**Serum metabolites in Slc25a48-knockout versus control male mice**

SLC25A48 is a mitochondrial inner-membrane carrier that imports choline into the matrix. There, choline is oxidized to betaine by choline dehydrogenase and ALDH7A1. Betaine then donates a methyl group to homocysteine, leaving dimethylglycine. Serum from whole-body Slc25a48-knockout male mice and littermate controls, all on standard chow and fasted for 4 hours, was profiled by hydrophilic-interaction LC-MS.

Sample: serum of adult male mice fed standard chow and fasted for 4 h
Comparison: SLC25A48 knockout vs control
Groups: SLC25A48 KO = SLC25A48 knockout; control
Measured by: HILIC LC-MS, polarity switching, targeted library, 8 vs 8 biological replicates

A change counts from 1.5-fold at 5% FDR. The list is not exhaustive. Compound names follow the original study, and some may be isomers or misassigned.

Of 117 compounds compared, none was higher and 4 lower in “SLC25A48 KO” than in “control”.

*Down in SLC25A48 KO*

| Compound | Fold change | q |
| --- | --- | --- |
| Dimethylglycine | 5.4-fold | 0.0004 |
| N-Methylglutamic acid | 1.9-fold | 0.01 |
| Aminoadipic acid | 1.8-fold | 0.01 |
| Betaine | 1.6-fold | 0.04 |

The metabolites lower in knockout serum include betaine and, more strongly, dimethylglycine, the product of betaine-dependent methyl transfer. This fits reduced mitochondrial choline oxidation. Aminoadipic acid is also lower; it is formed during lysine breakdown by ALDH7A1, the same enzyme that makes betaine from betaine aldehyde.